Title: Rims2 Regulating synaptic membrane exocytosis protein 2 in Rattus norvegicus

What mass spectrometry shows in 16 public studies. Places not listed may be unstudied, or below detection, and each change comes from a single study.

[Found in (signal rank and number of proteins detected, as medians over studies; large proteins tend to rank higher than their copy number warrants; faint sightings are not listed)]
- lateral septum: rank 1600 of 3800 (1 study)
- hippocampus: rank 2100 of 6200 (4 studies, 1300 to 2200)
- neurointermediate lobe of pituitary: rank 2300 of 7400 (2 studies, 1900 to 2600)
- medial prefrontal cortex: rank 1900 of 4500 (1 study)
- frontal cortex: rank 2400 of 6700 (1 study)
- INS-1 832/13 cells: rank 2100 of 3200 (1 study)
- medial amygdala: rank 2700 of 4500 (1 study)
- spinal cord: rank 3200 of 6200 (3 studies, 2700 to 4100)
- nucleus accumbens: rank 3200 of 5900 (2 studies, 2000 to 4400)
- cerebellum molecular layer: rank 3500 of 5100 (1 study)
- INS-1E cells: rank 5300 of 10000 (1 study)

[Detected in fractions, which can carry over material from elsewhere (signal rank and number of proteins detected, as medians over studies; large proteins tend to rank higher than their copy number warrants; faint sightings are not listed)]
- INS-1E cells, nucleus: rank 1800 of 9300 (1 study)

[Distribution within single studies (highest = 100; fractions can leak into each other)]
- fractions of INS-1E cells: nucleus 100, whole 14, cytoplasm 10, membranes 8

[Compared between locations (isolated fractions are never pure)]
- Rattus norvegicus INS-1E cells; cytoplasm vs total lysate: 1.8x lower (n=3)
- Rattus norvegicus INS-1E cells; membrane fraction vs total lysate: 2x lower (n=3)
- Rattus norvegicus INS-1E cells; nucleus vs total lysate: 6.7x higher (n=3)